# HMGCS1 3-hydroxy-3-methylglutaryl coenzyme A synthase, Oryctolagus cuniculus

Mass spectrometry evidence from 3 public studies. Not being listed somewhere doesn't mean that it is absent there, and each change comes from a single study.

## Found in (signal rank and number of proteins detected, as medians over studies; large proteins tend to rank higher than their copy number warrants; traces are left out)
liver (Oryctolagus cuniculus with Rabbit haemorrhagic disease virus) — no. 700 of 1200 (1 study)
liver — no. 700 of 1100 (1 study)
heart left ventricle — no. 2400 of 4300 (1 study)

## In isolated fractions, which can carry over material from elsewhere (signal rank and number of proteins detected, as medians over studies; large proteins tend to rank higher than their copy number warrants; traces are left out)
brain, extracellular vesicles — no. 350 of 1600 (1 study)